Regulator of chromosome condensation (Rcc1) in Drosophila melanogaster [P25171]

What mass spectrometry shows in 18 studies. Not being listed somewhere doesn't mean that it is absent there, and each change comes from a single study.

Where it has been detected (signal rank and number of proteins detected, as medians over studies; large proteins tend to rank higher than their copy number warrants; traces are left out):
- S2R+ cells [no. 350 of 4200 (1 study)]
- trachea [no. 390 of 700 (1 study)]
- head [no. 1000 of 4600 (4 studies, 580 to 1300)]
- whole body [no. 1300 of 4900 (2 studies, 660 to 1900)]
- midgut [no. 960 of 2400 (1 study)]
- preblastoderm embryo extract [no. 1100 of 2500 (1 study)]
- embryo [no. 910 of 1600 (1 study)]
- testis [no. 1800 of 5700 (1 study)]
- prepupa [no. 3400 of 6900 (1 study)]
- larva [no. 3100 of 5100 (2 studies, 2700 to 3500)]

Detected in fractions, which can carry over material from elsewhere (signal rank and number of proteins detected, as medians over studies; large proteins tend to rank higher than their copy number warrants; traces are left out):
- Kc167 cells, nucleus [no. 110 of 3600 (1 study)]
- embryo, nucleus [no. 130 of 3600 (1 study)]
- L2-4 cells, chromatin [no. 210 of 3400 (1 study)]
- ovarian somatic cells, chromatin [no. 170 of 690 (1 study)]
- S2 cells, lipid droplets [no. 860 of 4100 (1 study)]
- L2-4 cells, soluble nuclear extract [no. 1000 of 3800 (1 study)]